# Drosophila melanogaster Nup133 (Nuclear pore complex protein Nup133) [Q9VCW3]

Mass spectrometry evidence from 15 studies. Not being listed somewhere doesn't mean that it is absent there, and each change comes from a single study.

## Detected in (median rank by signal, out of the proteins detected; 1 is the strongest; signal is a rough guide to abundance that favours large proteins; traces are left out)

  S2R+ cells; #510 of 4200 (1 study)
  preblastoderm embryo extract; #720 of 2500 (1 study)
  larva; #1700 of 5100 (2 studies, 590 to 2700)
  midgut; #1600 of 2400 (1 study)
  prepupa; #2800 of 6900 (1 study)
  head; #2800 of 5800 (2 studies, 2400 to 3200)
  testis; #3400 of 5700 (1 study)

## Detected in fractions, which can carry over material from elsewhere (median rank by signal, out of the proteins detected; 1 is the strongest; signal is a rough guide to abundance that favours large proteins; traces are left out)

  embryo, nuclear matrix; #40 of 1300 (1 study)
  embryo, nucleus; #260 of 3600 (1 study)
  Kc167 cells, nucleus; #370 of 3600 (1 study)
  S2 cells, lipid droplets; #770 of 4100 (1 study)

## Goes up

  P. entomophila infection (16 h) vs uninfected [dissected guts of adult female Drosophila melanogaster]: 1.7× (n=5)

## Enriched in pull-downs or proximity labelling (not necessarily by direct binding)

  GFP-Aub pull-down vs GFP alone [anti-GFP pull-downs from 0-2 h Drosophila melanogaster embryos expressing cytoplasmic GFP]: 2.7× (n=4)

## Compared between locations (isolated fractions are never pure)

  jump muscle vs flight muscle [Drosophila melanogaster]: 3.3× higher (n=2)